# Alpha N-terminal protein methyltransferase 1 (homt-1), Caenorhabditis elegans [Q9N4D9]

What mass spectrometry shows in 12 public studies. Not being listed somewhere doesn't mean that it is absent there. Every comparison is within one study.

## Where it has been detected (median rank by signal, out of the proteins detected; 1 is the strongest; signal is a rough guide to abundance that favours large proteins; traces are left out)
young adult | no. 2300 of 5200 (2 studies, 1900 to 2700)
whole animal | no. 2500 of 5200 (2 studies, 2400 to 2700)
whole organism | no. 2500 of 4500 (3 studies, 2400 to 3100)
whole body | no. 2800 of 5100 (4 studies, 2500 to 3000)

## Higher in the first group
L3 larvae (exiting dauer) vs dauer larvae — whole daf-2(e1370) mutant Caenorhabditis elegans larvae — quantified only in L3 larva (n=3)